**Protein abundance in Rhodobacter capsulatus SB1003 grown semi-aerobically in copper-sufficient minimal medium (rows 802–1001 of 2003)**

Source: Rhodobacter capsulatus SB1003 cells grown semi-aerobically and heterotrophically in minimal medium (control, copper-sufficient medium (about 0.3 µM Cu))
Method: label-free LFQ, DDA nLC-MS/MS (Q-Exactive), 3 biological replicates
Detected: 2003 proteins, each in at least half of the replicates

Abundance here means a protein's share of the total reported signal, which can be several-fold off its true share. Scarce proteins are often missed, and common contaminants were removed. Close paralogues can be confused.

cycH (D5ALI6_RHOCB Cytochrome c-type biogenesis protein CycH) [D5ALI6]: 0.015%; RCAP_rcc02481 (Zinc finger CHCC-type domain-containing protein) [D5AMD5]: 0.015%; RCAP_rcc00430 (D5AMQ6_RHOCB ErfK/YbiS/YcfS/YnhG family protein) [D5AMQ6]: 0.015%; RCAP_rcc03392 (D5ASM5_RHOCB Type I secretion membrane fusion protein, HlyD family) [D5ASM5]: 0.015%; zwf (D5ALS7_RHOCB Glucose-6-phosphate 1-dehydrogenase) [D5ALS7]: 0.015%; kynU (D5APA6_RHOCB Kynureninase) [D5APA6]: 0.015%; xthA2 (D5AS37_RHOCB Exodeoxyribonuclease III-2) [D5AS37]: 0.014%; ppdK (D5ARU4_RHOCB Pyruvate, phosphate dikinase (Pyruvate, orthophosphatedikinase)) [D5ARU4]: 0.014%; gst (D5AMW1_RHOCB Glutathione S-transferase) [D5AMW1]: 0.014%; RCAP_rcc00342 (D5AM37_RHOCB Oxidoreductase, short-chain dehydrogenase/reductase family) [D5AM37]: 0.014%; rluC (D5AM27_RHOCB Pseudouridine synthase) [D5AM27]: 0.014%; ftsY (D5ALQ8_RHOCB Signal recognition particle receptor FtsY) [D5ALQ8]: 0.014%; cheA1 (D5ASK8_RHOCB Histidine kinase) [D5ASK8]: 0.014%; gloA (D5AQH9_RHOCB Lactoylglutathione lyase) [D5AQH9]: 0.014%; RCAP_rcc03506 (D5ASY9_RHOCB YCII-related domain protein) [D5ASY9]: 0.014%; trpG (D5ALM6_RHOCB Anthranilate synthase component II) [D5ALM6]: 0.014%; gmk (D5AUF3_RHOCB Guanylate kinase) [D5AUF3]: 0.014%; rng (D5AMK2_RHOCB Ribonuclease G) [D5AMK2]: 0.014%; pcaC (D5ATI8_RHOCB 4-carboxymuconolactone decarboxylase) [D5ATI8]: 0.014%.
bchM (D5ANS2_RHOCB Magnesium-protoporphyrin O-methyltransferase) [D5ANS2]: 0.014%; lrp (D5AP37_RHOCB Leucine-responsive regulatory protein) [D5AP37]: 0.014%; dksA2 (D5AN30_RHOCB DnaK suppressor protein-2) [D5AN30]: 0.014%; RCAP_rcc02929 (D5APT7_RHOCB Conserved domain protein) [D5APT7]: 0.014%; ribE (D5AQL1_RHOCB Riboflavin synthase, alpha subunit) [D5AQL1]: 0.014%; cydD (D5ARH1_RHOCB Cysteine ABC transporter, permease/ATP-binding protein CydD) [D5ARH1]: 0.014%; RCAP_rcc00293 (Rhamnosyl transferase) [D5ALY8]: 0.014%; flgH (D5ASZ6_RHOCB Flagellar L-ring protein) [D5ASZ6]: 0.014%; folP (D5ARU7_RHOCB Dihydropteroate synthase) [D5ARU7]: 0.014%; RCAP_rcc02529 (D5AMI3_RHOCB Pyridine nucleotide-disulfide oxidoreductase family protein) [D5AMI3]: 0.014%; miaB (D5ARK0_RHOCB tRNA-2-methylthio-N(6)-dimethylallyladenosine synthase) [D5ARK0]: 0.014%; RCAP_rcc00272 (D5ALW7_RHOCB Heparinase II/III family protein) [D5ALW7]: 0.014%; RCAP_rcc03144 (D5AR63_RHOCB GcrA cell cycle regulator) [D5AR63]: 0.014%; RCAP_rcc01303 (D5ASG4_RHOCB CRISPR-associated protein, Cas2 family) [D5ASG4]: 0.014%; obg (D5AL36_RHOCB GTPase Obg) [D5AL36]: 0.014%; RCAP_rcc02434 (D5ALV3_RHOCB Cephalosporin hydroxylase family protein) [D5ALV3]: 0.014%; RCAP_rcc00405 (D5AMA0_RHOCB Acyl-CoA dehydrogenase domain protein) [D5AMA0]: 0.014%; fabH1 (D5ARN2_RHOCB 3-oxoacyl-[acyl-carrier-protein] synthase III-1) [D5ARN2]: 0.014%; dapE (D5AS05_RHOCB Succinyl-diaminopimelate desuccinylase) [D5AS05]: 0.014%.
RCAP_rcc02194 (D5AKT4_RHOCB Phospholipase/carboxylesterase family protein) [D5AKT4]: 0.014%; RCAP_rcc01753 (DUF1330 domain-containing protein) [D5AU59]: 0.013%; glmU (D5ATF7_RHOCB Bifunctional protein GlmU) [D5ATF7]: 0.013%; guaD (D5AQ54_RHOCB Guanine deaminase) [D5AQ54]: 0.013%; RCAP_rcc00723 (D5APB6_RHOCB Lipoprotein, putative) [D5APB6]: 0.013%; RCAP_rcc02986 (D5AQC4_RHOCB MotA/TolQ/ExbB proton channel family protein) [D5AQC4]: 0.013%; RCAP_rcc02656 (L-fucose isomerase C-terminal domain-containing protein) [D5AN96]: 0.013%; RCAP_rcc03221 (YcjX family protein) [D5ARE0]: 0.013%; RCAP_rcc01605 (D5ATR1_RHOCB Thiamine monophosphate synthase) [D5ATR1]: 0.013%; moeA (D5ANN3_RHOCB Molybdopterin biosynthesis protein MoeA) [D5ANN3]: 0.013%; RCAP_rcc01740 (D5AU46_RHOCB ABC transporter, ATP-binding protein) [D5AU46]: 0.013%; cheY1 (D5ASK7_RHOCB Chemotaxis protein CheY-1) [D5ASK7]: 0.013%; RCAP_rcc01079 (Uncharacterized protein) [D5AR33]: 0.013%; RCAP_rcc01744 (D5AU50_RHOCB Aminotransferase, class I) [D5AU50]: 0.013%; RCAP_rcc02144 (D5AV92_RHOCB Cell division protein, ZapA family) [D5AV92]: 0.013%; murC (D5APZ8_RHOCB UDP-N-acetylmuramate--L-alanine ligase) [D5APZ8]: 0.013%; cheX (D5AU73_RHOCB CheX protein) [D5AU73]: 0.013%; RCAP_rcc02666 (D5ANA6_RHOCB Hydrolase, alpha/beta fold family) [D5ANA6]: 0.013%; RCAP_rcc01315 (DUF3696 domain-containing protein) [D5ASH5]: 0.013%.
RCAP_rcc02119 (D5AV67_RHOCB Methyltransferase, type 12 family) [D5AV67]: 0.013%; RCAP_rcc00051 (D5AKH4_RHOCB Enoyl-CoA hydratase/isomerase family protein) [D5AKH4]: 0.013%; RCAP_rcc01541 (DUF3422 domain-containing protein) [D5ATJ7]: 0.013%; hemH (D5ALA4_RHOCB Ferrochelatase) [D5ALA4]: 0.013%; RCAP_rcc01776 (D5AU82_RHOCB Trimethylamine methyltransferase family protein) [D5AU82]: 0.013%; RCAP_rcc00851 (D5AQ29_RHOCB Membrane dipeptidase) [D5AQ29]: 0.013%; RCAP_rcc02305 (D5AL45_RHOCB Heme ABC transporter, ATP-binding/permease protein) [D5AL45]: 0.013%; proV1 (D5AQ71_RHOCB Glycine betaine/L-proline ABC transporter, ATP-binding protein ProV-1) [D5AQ71]: 0.013%; plsX (D5AUL6_RHOCB Phosphate acyltransferase) [D5AUL6]: 0.013%; RCAP_rcc01507 (Oxidoreductase) [D5ATG3]: 0.013%; RCAP_rcc02625 (Co-chaperone DjlA N-terminal domain-containing protein) [D5AN65]: 0.013%; RCAP_rcc00657 (Photosynthetic complex assembly protein) [D5ANR8]: 0.013%; RCAP_rcc02117 (D5AV65_RHOCB Methyl-accepting chemotaxis protein) [D5AV65]: 0.013%; RCAP_rcc03443 (D5ASS6_RHOCB ATPase, BadF/BadG/BcrA/BcrD family) [D5ASS6]: 0.013%; rimP (D5ALC1_RHOCB Ribosome maturation factor RimP) [D5ALC1]: 0.013%; RCAP_rcc02805 (D5AP29_RHOCB Laccase domain protein) [D5AP29]: 0.013%; ntrC (DNA-binding transcriptional regulator NtrC) [P09432]: 0.013%; RCAP_rcc00479 (D5AMV5_RHOCB Ubiquinone biosynthesis protein, COQ9 family) [D5AMV5]: 0.013%; speB1 (D5AU30_RHOCB Agmatinase-1) [D5AU30]: 0.012%.
dld (D5AQ09_RHOCB D-lactate dehydrogenase (Cytochrome)) [D5AQ09]: 0.012%; pyrC2 (D5ATN3_RHOCB Dihydroorotase) [D5ATN3]: 0.012%; RCAP_rcc02061 (D5AV23_RHOCB Acetyltransferase, GNAT family) [D5AV23]: 0.012%; glyQ (D5ARU1_RHOCB Glycine--tRNA ligase alpha subunit) [D5ARU1]: 0.012%; RCAP_rcc01741 (DUF333 domain-containing protein) [D5AU47]: 0.012%; citE1 (D5APC0_RHOCB Citrate lyase, beta subunit-1) [D5APC0]: 0.012%; crtD (Hydroxyneurosporene desaturase) [P17059]: 0.012%; murA (D5AML5_RHOCB UDP-N-acetylglucosamine 1-carboxyvinyltransferase) [D5AML5]: 0.012%; etp (D5AR46_RHOCB Protein-tyrosine-phosphatase) [D5AR46]: 0.012%; lldD (D5AQI3_RHOCB L-lactate dehydrogenase (Cytochrome)) [D5AQI3]: 0.012%; RCAP_rcc01064 (Uncharacterized protein) [D5AR18]: 0.012%; RCAP_rcc00319 (Regulator of ribonuclease activity B domain-containing protein) [D5AM14]: 0.012%; serB (D5ASS8_RHOCB Phosphoserine phosphatase SerB) [D5ASS8]: 0.012%; bluB (5,6-dimethylbenzimidazole synthase) [D5AV14]: 0.012%; wzc (D5AUR3_RHOCB Tyrosine-protein kinase Wzc) [D5AUR3]: 0.012%; oppD1 (D5APA1_RHOCB Oligopeptide ABC transporter, ATP-binding protein OppD-1) [D5APA1]: 0.012%; RCAP_rcc01595 (DUF2849 domain-containing protein) [D5ATQ1]: 0.012%; aglK (D5AU81_RHOCB Alpha-glucoside ABC transporter, ATP-binding protein) [D5AU81]: 0.012%; bsaA1 (D5AP94_RHOCB Glutathione peroxidase) [D5AP94]: 0.012%.
RCAP_rcc02497 (D5AMF1_RHOCB ABC transporter, ATP-binding protein) [D5AMF1]: 0.012%; trmFO (Methylenetetrahydrofolate--tRNA-(uracil-5-)-methyltransferase TrmFO) [O68141]: 0.012%; coaBC (D5AMT2_RHOCB Bifunctional phosphopantothenoylcysteine decarboxylase/phosphopantothenate--cysteine ligase) [D5AMT2]: 0.011%; RCAP_rcc01844 (D5AUF0_RHOCB Histidine kinase) [D5AUF0]: 0.011%; RCAP_rcc02435 (D5ALV4_RHOCB Glycosyl transferase, family 2/macrocin-O-methyltransferase family protein) [D5ALV4]: 0.011%; panC (D5AMQ3_RHOCB Pantothenate synthetase) [D5AMQ3]: 0.011%; RCAP_rcc00389 (Uncharacterized protein) [D5AM84]: 0.011%; flgE (D5AUZ3_RHOCB Flagellar hook protein FlgE) [D5AUZ3]: 0.011%; RCAP_rcc00471 (D5AMU7_RHOCB Thioesterase superfamily protein) [D5AMU7]: 0.011%; lipB (D5ASA7_RHOCB Octanoyltransferase) [D5ASA7]: 0.011%; thcD (D5ASP5_RHOCB Rhodocoxin reductase) [D5ASP5]: 0.011%; RCAP_rcc03139 (D5AR58_RHOCB ABC transporter, permease/ATP-binding protein) [D5AR58]: 0.011%; RCAP_rcc00033 (Esterase/lipase superfamily enzyme) [D5AKF6]: 0.011%; RCAP_rcc02872 (SseB protein N-terminal domain-containing protein) [D5APN2]: 0.011%; mfd (D5AUB6_RHOCB Transcription-repair-coupling factor) [D5AUB6]: 0.011%; RCAP_rcc02659 (D5AN99_RHOCB Monosacharide ABC transporter, ATP-binding protein) [D5AN99]: 0.011%; RCAP_rcc03435 (D5ASR8_RHOCB Molybdopterin binding domain protein) [D5ASR8]: 0.011%; RCAP_rcc01719 (D5AU25_RHOCB ABC transporter, ATP-binding protein) [D5AU25]: 0.011%; RCAP_rcc00478 (D5AMV4_RHOCB Alcohol dehydrogenase, zinc-binding domain protein) [D5AMV4]: 0.011%.
glnD (D5AMU2_RHOCB Bifunctional uridylyltransferase/uridylyl-removing enzyme) [D5AMU2]: 0.011%; pgl (D5ALS6_RHOCB 6-phosphogluconolactonase) [D5ALS6]: 0.011%; pdxH (D5ALL8_RHOCB Pyridoxine/pyridoxamine 5-phosphate oxidase) [D5ALL8]: 0.011%; trmU (D5ATW7_RHOCB tRNA-specific 2-thiouridylase MnmA) [D5ATW7]: 0.011%; pyrD1 (D5AU33_RHOCB Dihydroorotate oxidase-1) [D5AU33]: 0.011%; RCAP_rcc01714 (DUF985 domain-containing protein) [D5AU20]: 0.011%; RCAP_rcc02778 (D5AP02_RHOCB Glutamine amidotransferase, class I) [D5AP02]: 0.011%; trpC (Indole-3-glycerol phosphate synthase) [Q02584]: 0.011%; rnd1 (D5AKN6_RHOCB Ribonuclease D-1) [D5AKN6]: 0.011%; mnmG (D5AKI6_RHOCB tRNA uridine 5-carboxymethylaminomethyl modification enzyme MnmG) [D5AKI6]: 0.011%; RCAP_rcc02014 (Uncharacterized protein) [D5AUW9]: 0.011%; RCAP_rcc03376 (Uncharacterized protein) [D5AS78]: 0.011%; purN (D5ATC7_RHOCB Phosphoribosylglycinamide formyltransferase) [D5ATC7]: 0.011%; RCAP_rcc01055 (Uncharacterized protein) [D5AR09]: 0.011%; RCAP_rcc02511 (SPFH domain-containing protein) [D5AMG5]: 0.011%; lolA (D5AS29_RHOCB Outer membrane lipoprotein carrier protein LolA) [D5AS29]: 0.011%; ccrA (D5ARG2_RHOCB Crotonyl-CoA reductase) [D5ARG2]: 0.011%; RCAP_rcc00930 (D5AQA8_RHOCB Conserved domain protein) [D5AQA8]: 0.011%; pmtA (D5ANH0_RHOCB Phosphatidylethanolamine N-methyltransferase) [D5ANH0]: 0.011%.
glnA1 (D5AM73_RHOCB Glutamine synthetase-1) [D5AM73]: 0.011%; RCAP_rcc01423 (Uncharacterized protein) [D5AT61]: 0.011%; RCAP_rcc02428 (D5ALU7_RHOCB TrkA domain transport protein) [D5ALU7]: 0.011%; RCAP_rcc02006 (Uncharacterized protein) [D5AUW1]: 0.011%; secF (Protein translocase subunit SecF) [O33518]: 0.011%; RCAP_rcc02304 (Tetratricopeptide repeat-like domain-containing protein) [D5AL44]: 0.011%; RCAP_rcc00232 (D5ALE1_RHOCB Xylose isomerase-like TIM barrel family protein) [D5ALE1]: 0.011%; kpsE1 (D5AL78_RHOCB Capsule polysaccharide export inner-membrane protein KpsE-1) [D5AL78]: 0.011%; lolD2 (D5AMB1_RHOCB Lipoprotein-releasing system ATP-binding protein LolD) [D5AMB1]: 0.01%; murF (D5ATC0_RHOCB UDP-N-acetylmuramoyl-tripeptide--D-alanyl-D-alanine ligase) [D5ATC0]: 0.01%; RCAP_rcc02784 (D5AP08_RHOCB RNA methyltransferase, TrmH family, group 3) [D5AP08]: 0.01%; parE (D5AV40_RHOCB DNA topoisomerase 4 subunit B) [D5AV40]: 0.01%; RCAP_rcc03466 (Rubrerythrin diiron-binding domain-containing protein) [D5ASU9]: 0.01%; garR (D5AUB0_RHOCB 2-hydroxy-3-oxopropionate reductase) [D5AUB0]: 0.01%; rbtD (D5ALN9_RHOCB Ribitol 2-dehydrogenase) [D5ALN9]: 0.01%; ccmE (Cytochrome c-type biogenesis protein CcmE) [Q9LA01]: 0.01%; RCAP_rcc02827 (Uncharacterized protein) [D5AP51]: 0.01%; hadH (D5AQC9_RHOCB 3-hydroxyacyl-coa dehydrogenase/3-hydroxy-2-methylbutyryl-CoA dehydrogenase) [D5AQC9]: 0.01%; phaZ (D5APD8_RHOCB Polyhydroxyalkanoate depolymerase) [D5APD8]: 0.01%.
rbfA (D5ALX1_RHOCB Ribosome-binding factor A) [D5ALX1]: 0.01%; RCAP_rcc02825 (D5AP49_RHOCB Hydrolase, alpha/beta fold family) [D5AP49]: 0.01%; dctB (D5AVB5_RHOCB Histidine kinase) [D5AVB5]: 0.01%; fadA (D5AMZ4_RHOCB Fatty acid oxidation complex, beta subunit) [D5AMZ4]: 0.01%; hisZ (D5API9_RHOCB ATP phosphoribosyltransferase regulatory subunit) [D5API9]: 0.01%; RCAP_rcc00540 (D5AN16_RHOCB Nitroreductase family protein) [D5AN16]: 0.01%; potD2 (D5AT27_RHOCB Putrescine-binding periplasmic protein) [D5AT27]: 0.01%; iscR (D5AUI9_RHOCB FeS assembly cluster transcription factor IscR) [D5AUI9]: 0.01%; RCAP_rcc02289 (D5AL29_RHOCB Two-component response regulator receiver protein) [D5AL29]: 0.01%; dsbE (D5AR94_RHOCB Thiol:disulfide interchange protein) [D5AR94]: 0.01%; ccoN (D5ARP4_RHOCB Cytochrome c oxidase, Cbb3-type, subunit I) [D5ARP4]: 0.0099%; gfo (D5AP36_RHOCB Glucose--fructose oxidoreductase) [D5AP36]: 0.0099%; RCAP_rcc00529 (D5AN05_RHOCB FAD dependent oxidoreductase) [D5AN05]: 0.0099%; RCAP_rcc01907 (D5AUL3_RHOCB SmpA/OmlA domain protein) [D5AUL3]: 0.0099%; res (D5ASC7_RHOCB Type III restriction-modification system RcaSBIIP, Res subunit) [D5ASC7]: 0.0099%; RCAP_rcc01592 (DUF934 domain-containing protein) [D5ATP8]: 0.0098%; RCAP_rcc00874 (D5AQ52_RHOCB Inositol monophosphatase family protein) [D5AQ52]: 0.0098%; RCAP_rcc01963 (Uncharacterized protein) [D5AUR8]: 0.0098%; RCAP_rcc02298 (D5AL38_RHOCB Acetyltransferase, GNAT family) [D5AL38]: 0.0098%.
nuoJ (D5ATI9_RHOCB NADH-quinone oxidoreductase, J subunit) [D5ATI9]: 0.0098%; RCAP_rcc03391 (D5ASM4_RHOCB Type I secretion system ATPase) [D5ASM4]: 0.0098%; yieF (D5AL27_RHOCB NAD(P)H dehydrogenase (Quinone)) [D5AL27]: 0.0098%; RCAP_rcc01115 (D5ARK2_RHOCB Lipoprotein, putative) [D5ARK2]: 0.0098%; gor (D5ALR7_RHOCB Glutathione-disulfide reductase) [D5ALR7]: 0.0097%; hisP (D5ANZ7_RHOCB Polar amino acid ABC transporter, ATP-binding protein HisP) [D5ANZ7]: 0.0097%; RCAP_rcc00399 (DUF304 domain-containing protein) [D5AM94]: 0.0097%; fadJ (D5AN29_RHOCB Fatty acid oxidation complex, alpha subunit) [D5AN29]: 0.0097%; RCAP_rcc01956 (D5AUR1_RHOCB Lipoprotein, putative) [D5AUR1]: 0.0097%; cheR3 (D5AU69_RHOCB Chemotaxis protein methyltransferase) [D5AU69]: 0.0097%; hbdA (D5AKR4_RHOCB 3-hydroxybutyryl-CoA dehydrogenase) [D5AKR4]: 0.0096%; def1 (D5ASM9_RHOCB Peptide deformylase) [D5ASM9]: 0.0096%; RCAP_rcc02646 (Copper chaperone PCu(A)C) [D5AN86]: 0.0096%; ibpA (D5AP42_RHOCB Small heat shock protein IbpA) [D5AP42]: 0.0096%; RCAP_rcc00963 (Sialate O-acetylesterase domain-containing protein) [D5AQS0]: 0.0096%; cobH (D5AV08_RHOCB Precorrin-8X methylmutase) [D5AV08]: 0.0096%; RCAP_rcc00407 (D5AMN3_RHOCB Lipoprotein, putative) [D5AMN3]: 0.0095%; kpsE2 (D5APN4_RHOCB Capsule polysaccharide export inner-membrane protein KpsE-2) [D5APN4]: 0.0095%; RCAP_rcc02650 (D5AN90_RHOCB UspA domain protein) [D5AN90]: 0.0095%.
RCAP_rcc01913 (D5AUL9_RHOCB Transcriptional regulator, MerR family) [D5AUL9]: 0.0095%; RCAP_rcc00260 (D5ALG9_RHOCB Alanine racemase domain protein) [D5ALG9]: 0.0095%; livG1 (D5AUF9_RHOCB Branched-chain amino acid ABC transporter, ATP-binding protein LivG-1) [D5AUF9]: 0.0094%; plsY (D5AM91_RHOCB Glycerol-3-phosphate acyltransferase) [D5AM91]: 0.0094%; hupA (D5APG0_RHOCB Hydrogenase, small subunit) [D5APG0]: 0.0094%; repA (D5AVN4_RHOCB Plasmid partitioning protein RepA) [D5AVN4]: 0.0094%; RCAP_rcc03484 (Chemotaxis protein) [D5ASW7]: 0.0094%; RCAP_rcc03379 (Uncharacterized protein) [D5AS81]: 0.0094%; gsiB (D5ARH8_RHOCB Glutathione ABC transporter, periplasmic glutathione-binding protein GsiB) [D5ARH8]: 0.0093%; ald (D5AMW0_RHOCB Alanine dehydrogenase) [D5AMW0]: 0.0093%.